Tgm2, Protein-glutamine gamma-glutamyltransferase 2 in Mus musculus (entries 1 to 239 of 478)

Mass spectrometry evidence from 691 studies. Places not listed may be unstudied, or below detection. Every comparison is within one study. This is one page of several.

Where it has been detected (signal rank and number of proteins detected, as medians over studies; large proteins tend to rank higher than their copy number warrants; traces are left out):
- liver endothelial cells [rank 28 of 4100 (1 study)]
- liver sinusoidal endothelial cells [rank 59 of 6500 (1 study)]
- spinal cord macrophages [rank 71 of 8400 (1 study)]
- alveolar macrophages [rank 54 of 4000 (1 study)]
- lung tumor [rank 67 of 5500 (1 study)]
- aortic root [rank 45 of 2400 (1 study)]
- colon (Mus musculus with Citrobacter rodentium) [rank 68 of 4700 (1 study)]
- small mesenteric artery [rank 39 of 1100 (1 study)]
- intestinal crypt (Paneth cell-enriched) [rank 39 of 1000 (1 study)]
- pericytes [rank 88 of 5000 (1 study)]
- reprogrammed hepatocytes [rank 80 of 3800 (1 study)]
- EpH4 cells [rank 59 of 1800 (1 study)]
- splenic red pulp macrophages [rank 120 of 6400 (1 study)]
- intestinal smooth muscle [rank 58 of 960 (1 study)]
- superior mesenteric artery [rank 93 of 2400 (1 study)]
- middle cerebral artery [rank 62 of 1100 (1 study)]
- cecal submucosal edema [rank 86 of 2100 (1 study)]
- brain endothelial cells [rank 110 of 3100 (7 studies, 16 to 210)]
- preosteoclasts [rank 150 of 5600 (1 study)]
- aortic arch [rank 86 of 1700 (3 studies, 60 to 550)]
- cardiac outflow tract [rank 170 of 6200 (1 study)]
- skeletal muscle endothelial cells [rank 60 of 810 (1 study)]
- cecum [rank 140 of 4200 (1 study)]
- intestinal villus [rank 69 of 1000 (1 study)]
- bone marrow-derived macrophages (Mus musculus with Mycobacterium avium) [rank 100 of 2100 (1 study)]
- tear fluid [rank 80 of 1300 (2 studies, 58 to 100)]
- thoracic aorta [rank 150 of 4400 (2 studies, 69 to 240)]
- abscess interface (Mus musculus with Staphylococcus aureus) [rank 110 of 2200 (1 study)]
- kidney abscess (Mus musculus with Staphylococcus aureus) [rank 110 of 2100 (1 study)]
- hepatocellular carcinoma tumor [rank 83 of 1100 (1 study)]
- liver-recruited macrophages [rank 180 of 4600 (1 study)]
- lung fibroblasts [rank 220 of 7100 (1 study)]
- trachea [rank 100 of 1300 (1 study)]
- aorta [rank 150 of 2800 (6 studies, 60 to 560)]
- lung endothelial cells [rank 90 of 900 (1 study)]
- monocytic MDSCs [rank 130 of 1900 (1 study)]
- cornea [rank 97 of 1000 (2 studies, 95 to 99)]
- AML12 cells [rank 200 of 4100 (3 studies, 100 to 300)]
- forebrain [rank 280 of 7600 (1 study)]
- embryonic heart ventricle [rank 73 of 500 (1 study)]
- gonadal white adipocytes [rank 290 of 7600 (1 study)]
- back skin dermis [rank 160 of 1900 (1 study)]
- cornea (Mus musculus with Homo sapiens) [rank 110 of 830 (1 study)]
- immortalized macrophages [rank 270 of 4900 (1 study)]
- right atrium [rank 290 of 5500 (2 studies, 240 to 330)]
- sublingual gland [rank 240 of 3900 (1 study)]
- gonadal adipose tissue [rank 310 of 6400 (1 study)]
- Th17 cells [rank 270 of 4600 (2 studies, 49 to 480)]
- epididymal white adipose tissue [rank 310 of 5500 (4 studies, 140 to 390)]
- colon [rank 250 of 3300 (12 studies, middle half 170 to 680)]
- left atrium [rank 310 of 5300 (2 studies, 270 to 360)]
- diaphragm [rank 340 of 6100 (1 study)]
- proximal colon [rank 340 of 5900 (1 study)]
- bone marrow-derived dendritic cells (Mus musculus with Murine coronavirus) [rank 230 of 2600 (1 study)]
- carotid artery [rank 79 of 300 (1 study)]
- kidney tubules [rank 360 of 6100 (2 studies, 320 to 400)]
- ovary [rank 380 of 6900 (2 studies, 220 to 550)]
- jejunum [rank 310 of 4500 (4 studies, 220 to 360)]
- ileum [rank 190 of 1600 (3 studies, 100 to 270)]
- heart left ventricle [rank 250 of 2500 (8 studies, middle half 230 to 260)]
- primary hepatocytes [rank 350 of 4900 (2 studies, 170 to 520)]
- heart endothelial cells [rank 140 of 820 (1 study)]
- ileum (Mus musculus with Schistosoma mansoni) [rank 160 of 1100 (1 study)]
- left ventricle [rank 340 of 4600 (7 studies, 160 to 440)]
- Th2 cells [rank 430 of 7200 (2 studies, 340 to 530)]
- reticulocytes [rank 230 of 2000 (1 study)]
- lung [rank 370 of 5000 (21 studies, middle half 67 to 620)]
- macrophages [rank 390 of 5500 (2 studies, 350 to 430)]
- kidney cortex [rank 220 of 1700 (2 studies, 140 to 300)]
- small intestine [rank 380 of 5200 (3 studies, 240 to 730)]
- lung adenocarcinoma cells [rank 400 of 5500 (1 study)]
- pulmonary artery smooth muscle cells [rank 260 of 2200 (1 study)]
- alveolar type 2 cells [rank 330 of 3700 (1 study)]
- heart infarct border zone [rank 300 of 2900 (1 study)]
- glomeruli [rank 550 of 9700 (1 study)]
- ear dermis [rank 250 of 2000 (1 study)]
- CLU177 cells [rank 360 of 4100 (1 study)]
- heart [rank 330 of 3400 (38 studies, middle half 280 to 430)]
- muscle [rank 350 of 3500 (2 studies, 280 to 410)]
- Hoxb8-derived macrophages [rank 430 of 5100 (2 studies, 370 to 480)]
- spleen [rank 470 of 6300 (12 studies, middle half 260 to 570)]
- liver [rank 400 of 4500 (96 studies, middle half 300 to 550)]
- cultured microglia [rank 510 of 7000 (1 study)]
- right ventricle [rank 420 of 4800 (4 studies, 350 to 500)]
- sciatic nerve [rank 500 of 6400 (5 studies, 310 to 1200)]
- Paneth cells (Mus musculus with Salmonella enterica) [rank 420 of 4600 (1 study)]
- cardiomyocytes [rank 270 of 1800 (3 studies, 170 to 390)]
- submandibular gland [rank 390 of 3900 (1 study)]
- bronchoalveolar lavage fluid [rank 280 of 1900 (2 studies, 110 to 460)]
- cortical astrocytes [rank 530 of 6500 (1 study)]
- Paneth cells [rank 450 of 4600 (1 study)]
- kidney [rank 470 of 4800 (28 studies, middle half 310 to 640)]
- lymph node fibroblastic reticular cells [rank 360 of 2800 (1 study)]
- extensor digitorum longus muscle [rank 400 of 3400 (2 studies, 340 to 460)]
- flexor digitorum brevis muscle [rank 280 of 1700 (1 study)]
- hematopoietic stem cells [rank 270 of 1500 (3 studies, 120 to 650)]
- bone marrow-derived macrophages [rank 420 of 3600 (13 studies, middle half 280 to 640)]
- granulosa cells [rank 400 of 3200 (1 study)]
- adipose tissue [rank 570 of 6500 (1 study)]
- small cell lung cancer cells [rank 540 of 5700 (1 study)]
- subcutaneous white adipose tissue [rank 560 of 6100 (3 studies, 500 to 650)]
- stomach [rank 640 of 7700 (3 studies, 380 to 660)]
- distal colon [rank 570 of 6000 (1 study)]
- hepatocytes [rank 450 of 3600 (6 studies, 140 to 1600)]
- quadriceps muscle [rank 420 of 3100 (3 studies, 270 to 1000)]
- bone marrow-derived dendritic cells [rank 420 of 2900 (2 studies, 300 to 540)]
- N9 microglia [rank 630 of 6300 (1 study)]
- bEnd.3 cells [rank 580 of 5300 (2 studies, 500 to 660)]
- tenocytes [rank 630 of 6200 (1 study)]
- tendon [rank 440 of 3000 (2 studies, 360 to 520)]
- glomerulus [rank 530 of 4200 (5 studies, 290 to 2100)]
- skin fibroblasts [rank 600 of 5400 (1 study)]
- circle of Willis [rank 520 of 4000 (1 study)]
- visceral adipose tissue [rank 670 of 6300 (2 studies, 200 to 1100)]
- large intestine [rank 720 of 7300 (1 study)]
- prostate [rank 480 of 3100 (2 studies, 370 to 590)]
- brown adipose tissue [rank 570 of 4300 (11 studies, middle half 410 to 860)]
- lung neutrophils [rank 550 of 4000 (2 studies, 470 to 620)]
- TtT/GF cells [rank 390 of 2000 (1 study)]
- podocytes [rank 660 of 5500 (2 studies, 520 to 800)]
- microglia [rank 700 of 6000 (9 studies, middle half 600 to 750)]
- E0771 cells [rank 700 of 6000 (1 study)]
- gastrocnemius muscle [rank 510 of 3100 (6 studies, 250 to 950)]
- thymus [rank 820 of 7900 (2 studies, 590 to 1000)]
- intestine [rank 730 of 6000 (4 studies, 380 to 1400)]
- cerebral microvessels [rank 450 of 2300 (1 study)]
- soleus muscle [rank 560 of 3500 (8 studies, middle half 410 to 870)]
- synovial fluid [rank 430 of 2000 (1 study)]
- intestinal crypts [rank 610 of 3800 (2 studies, 61 to 1200)]
- IMG microglial cells [rank 890 of 7700 (2 studies, 830 to 940)]
- intestinal dendritic cells [rank 250 of 580 (1 study)]
- skeletal muscle fibers [rank 400 of 1500 (3 studies, 210 to 540)]
- glomerular endothelial cells [rank 660 of 4000 (1 study)]
- kidney glomerulus [rank 1000 of 8800 (1 study)]
- neural progenitor cells [rank 520 of 2400 (1 study)]
- triceps brachii muscle [rank 490 of 2000 (1 study)]
- skeletal muscle [rank 620 of 3200 (16 studies, middle half 550 to 760)]
- fetal liver HSPCs [rank 670 of 3800 (1 study)]
- blood basophils [rank 660 of 3700 (1 study)]
- MC3T3 cells [rank 240 of 480 (1 study)]
- pancreatic epithelial cells [rank 810 of 5400 (1 study)]
- mammary xenograft tumor (Homo sapiens with Mus musculus) [rank 1000 of 8100 (1 study)]
- Hepa 1-6 cells [rank 880 of 6100 (2 studies, 590 to 1200)]
- hepatoma cells [rank 1000 of 8600 (1 study)]
- back skin [rank 700 of 3600 (1 study)]
- tibialis anterior muscle [rank 510 of 1900 (4 studies, 310 to 900)]
- pancreas [rank 1000 of 7400 (2 studies, 820 to 1200)]
- muscle-tendon junction [rank 690 of 3400 (1 study)]
- subcutaneous adipose tissue [rank 940 of 6200 (2 studies, 240 to 1600)]
- neuroblastoma tumor [rank 1100 of 8200 (2 studies, 800 to 1500)]
- renal proximal tubule cells [rank 570 of 2000 (1 study)]
- bone marrow [rank 870 of 4400 (4 studies, 770 to 1500)]
- iKras PDAC cells [rank 940 of 5100 (1 study)]
- MH22a cells [rank 1000 of 6300 (1 study)]
- gonadal white adipose tissue [rank 430 of 1000 (1 study)]
- forepaw [rank 800 of 3500 (1 study)]
- LM3 cells [rank 1000 of 5800 (1 study)]
- small intestine epithelium [rank 890 of 4200 (2 studies, 470 to 1300)]
- pancreatic cancer organoids [rank 990 of 5100 (1 study)]
- testis [rank 1000 of 5200 (9 studies, middle half 790 to 1600)]
- urine [rank 620 of 2000 (1 study)]
- cortical thymic epithelial cells [rank 760 of 2900 (1 study)]
- Ba/F3 cells [rank 990 of 4900 (3 studies, 480 to 1800)]
- nucleus pulposus [rank 950 of 4300 (1 study)]
- CD4+ T cells [rank 1200 of 6600 (6 studies, 560 to 3900)]
- dorsal root ganglion [rank 1400 of 7900 (3 studies, 940 to 2800)]
- lymph node T cells [rank 1400 of 7000 (1 study)]
- femur [rank 1000 of 3700 (2 studies, 350 to 1700)]
- intestinal organoids [rank 1100 of 4600 (3 studies, 990 to 1200)]
- blood plasma [rank 540 of 960 (3 studies, 480 to 1500)]
- cochlea [rank 630 of 1300 (1 study)]
- ascites [rank 680 of 1500 (2 studies, 560 to 800)]
- cytotoxic T cells [rank 1500 of 6600 (5 studies, 230 to 2400)]
- osteoclasts [rank 1100 of 3400 (1 study)]
- pancreatic ductal adenocarcinoma xenograft (Homo sapiens with Mus musculus) [rank 990 of 2800 (1 study)]
- Pfa1 embryonic fibroblasts [rank 820 of 1900 (1 study)]
- gastruloids [rank 1300 of 5000 (1 study)]
- paw skin [rank 1600 of 6900 (2 studies, 1300 to 1900)]
- pancreatic cancer cells [rank 1600 of 7100 (1 study)]
- Pfa1 cells [rank 1300 of 4100 (1 study)]
- colon crypt stem cells [rank 820 of 1600 (1 study)]
- CD8+ T cells [rank 1700 of 6800 (11 studies, middle half 810 to 3400)]
- peritoneal macrophages [rank 1700 of 6800 (1 study)]
- colon epithelial cells [rank 1600 of 5800 (4 studies, 480 to 2800)]
- forearm bone [rank 1700 of 6400 (1 study)]
- ML-1 cells [rank 1800 of 7000 (1 study)]
- type II pneumocytes [rank 880 of 1600 (1 study)]
- astrocytes [rank 1800 of 6800 (2 studies, 1700 to 2000)]
- cerebrospinal fluid [rank 1000 of 2000 (2 studies, 920 to 1200)]
- pelvis [rank 1900 of 6100 (1 study)]
- embryonic fibroblasts [rank 2000 of 6400 (18 studies, middle half 790 to 2900)]
- dentate gyrus [rank 1700 of 4700 (1 study)]
- midbrain [rank 1800 of 5100 (1 study)]
- fibroblasts [rank 2000 of 6400 (2 studies, 1800 to 2200)]
- MEF cells [rank 1800 of 5100 (1 study)]
- intestinal epithelial cells [rank 2200 of 7300 (1 study)]
- cortical GFP-negative cells [rank 1600 of 3900 (2 studies, 1600 to 1700)]
- immortalized bone marrow-derived macrophages [rank 1600 of 3900 (4 studies, 450 to 2000)]
- thalamus [rank 2500 of 8800 (1 study)]
- RAW264.7 cells [rank 1800 of 4500 (2 studies, 960 to 2600)]
- sperm [rank 1800 of 4600 (2 studies, 1000 to 2600)]
- NIH-3T3 cells [rank 1900 of 4900 (5 studies, 990 to 2900)]
- cortical cultures (Mus musculus with Human alphaherpesvirus 1) [rank 1700 of 4100 (1 study)]
- neural retina [rank 2000 of 5300 (1 study)]
- activated splenocytes [rank 1900 of 5000 (1 study)]
- lineage-negative bone marrow cells [rank 1700 of 4000 (1 study)]
- kidney (Mus musculus with Mouse kidney parvovirus) [rank 1300 of 2100 (1 study)]
- skin [rank 1400 of 2700 (3 studies, 630 to 2000)]
- cortical cultures [rank 1800 of 4200 (1 study)]
- lung tumor-derived cells [rank 1200 of 1800 (1 study)]
- calvaria [rank 1900 of 4600 (1 study)]
- hippocampal graft (Homo sapiens with Mus musculus) [rank 2500 of 7600 (1 study)]
- colon epithelium (Mus musculus with Citrobacter rodentium) [rank 2300 of 6300 (1 study)]
- CGR8 cells [rank 2300 of 6000 (1 study)]
- cerebral cortex [rank 2400 of 6600 (7 studies, 1100 to 4400)]
- frontal cortex [rank 1900 of 4200 (1 study)]
- NCU10K cells [rank 1800 of 3600 (1 study)]
- NSC-34 cells [rank 2400 of 6300 (1 study)]
- C2C12 myotubes [rank 1900 of 3700 (4 studies, 1200 to 2500)]
- peritoneal exudate cells [rank 2200 of 4700 (1 study)]
- prefrontal cortex [rank 2400 of 5600 (4 studies, 1500 to 3200)]
- spinal cord [rank 1800 of 3300 (3 studies, 1100 to 1900)]
- head [rank 2500 of 5800 (1 study)]
- mIMCD-3 cells [rank 2300 of 5100 (2 studies, 1300 to 3400)]
- embryo head [rank 2800 of 7400 (1 study)]
- olfactory bulb [rank 1900 of 3200 (2 studies, 1800 to 1900)]
- blood myeloid cells [rank 2600 of 6000 (1 study)]
- brain [rank 2600 of 5900 (28 studies, middle half 2200 to 3100)]
- striatum [rank 2800 of 6700 (4 studies, 2300 to 4300)]
- peritoneal mast cells [rank 2400 of 4700 (1 study)]
- MPC3 cells [rank 1700 of 2500 (1 study)]
- spermatogonia [rank 3100 of 7300 (1 study)]
- muscle stem cells [rank 2800 of 5900 (2 studies, 850 to 4700)]
- hypothalamus [rank 2900 of 6300 (5 studies, 2100 to 3700)]
- calvarial osteoblasts [rank 2600 of 4800 (1 study)]
- hippocampus [rank 2700 of 5000 (21 studies, middle half 2300 to 3000)]
- embryonic stem cells [rank 2800 of 5600 (9 studies, middle half 1900 to 3900)]
- T cells [rank 3300 of 7400 (1 study)]
- ventral tegmental area [rank 2200 of 3200 (1 study)]